== Amino acids and related amines in brown adipose tissue of sedentary adult female F344 rats ==

Brown adipose tissue was collected from adult female Fischer 344 rats that served as sedentary controls in an eight-week endurance treadmill training study. Instead of running, these control rats were placed on a stationary treadmill for 15 minutes a day, five days a week. The tissue was powdered, homogenized, spiked with isotope-labelled standards and deproteinized, and a targeted panel of amino acids and related amines was quantified by LC-MS/MS.

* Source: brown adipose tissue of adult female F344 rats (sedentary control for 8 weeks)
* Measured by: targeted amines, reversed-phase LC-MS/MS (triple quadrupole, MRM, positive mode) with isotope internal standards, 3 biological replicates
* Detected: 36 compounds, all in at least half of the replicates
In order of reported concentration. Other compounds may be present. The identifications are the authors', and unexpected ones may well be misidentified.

{"rank": 1, "metabolite": "Taurine", "seen in": "3/3"}
{"rank": 2, "metabolite": "Glutamic acid", "seen in": "3/3"}
{"rank": 3, "metabolite": "Glutamine", "seen in": "3/3"}
{"rank": 4, "metabolite": "Glycine", "seen in": "3/3"}
{"rank": 5, "metabolite": "Alanine", "seen in": "3/3"}
{"rank": 6, "metabolite": "Aspartic acid", "seen in": "3/3"}
{"rank": 7, "metabolite": "Serine", "seen in": "3/3"}
{"rank": 8, "metabolite": "Leucine", "seen in": "3/3"}
{"rank": 9, "metabolite": "Threonine", "seen in": "3/3"}
{"rank": 10, "metabolite": "Anserine", "seen in": "3/3"}
{"rank": 11, "metabolite": "Phosphoethanolamine", "seen in": "2/3"}
{"rank": 12, "metabolite": "Asparagine", "seen in": "3/3"}
{"rank": 13, "metabolite": "Lysine", "seen in": "3/3"}
{"rank": 14, "metabolite": "Valine", "seen in": "3/3"}
{"rank": 15, "metabolite": "Arginine", "seen in": "3/3"}
{"rank": 16, "metabolite": "Phenylalanine", "seen in": "3/3"}
{"rank": 17, "metabolite": "Proline", "seen in": "3/3"}
{"rank": 18, "metabolite": "Histidine", "seen in": "3/3"}
{"rank": 19, "metabolite": "Tyrosine", "seen in": "3/3"}
{"rank": 20, "metabolite": "Isoleucine", "seen in": "3/3"}
{"rank": 21, "metabolite": "Ethanolamine", "seen in": "3/3"}
{"rank": 22, "metabolite": "Citrulline", "seen in": "3/3"}
{"rank": 23, "metabolite": "Methionine", "seen in": "3/3"}
{"rank": 24, "metabolite": "Carnosine", "seen in": "3/3"}
{"rank": 25, "metabolite": "Tryptophan", "seen in": "3/3"}
{"rank": 26, "metabolite": "Ornithine", "seen in": "3/3"}
{"rank": 27, "metabolite": "2-Aminobutyric acid", "seen in": "3/3"}
{"rank": 28, "metabolite": "Hydroxyproline", "seen in": "3/3"}
{"rank": 29, "metabolite": "beta-Alanine", "seen in": "3/3"}
{"rank": 30, "metabolite": "Cysteine", "seen in": "3/3"}
{"rank": 31, "metabolite": "Cystathionine", "seen in": "3/3"}
{"rank": 32, "metabolite": "1-Methylhistidine", "seen in": "3/3"}
{"rank": 33, "metabolite": "3-Methylhistidine", "seen in": "3/3"}
{"rank": 34, "metabolite": "2-Aminoadipic acid", "seen in": "3/3"}
{"rank": 35, "metabolite": "4-Aminobutyric acid", "seen in": "3/3"}
{"rank": 36, "metabolite": "Sarcosine", "seen in": "3/3"}

Taurine makes up by far the largest share, ahead of glutamate, glutamine, glycine and alanine, which fits its high intracellular levels in many rodent tissues. The histidine dipeptides anserine and carnosine are typical of skeletal muscle. Their presence may partly reflect the muscle that lies next to the interscapular brown fat depot.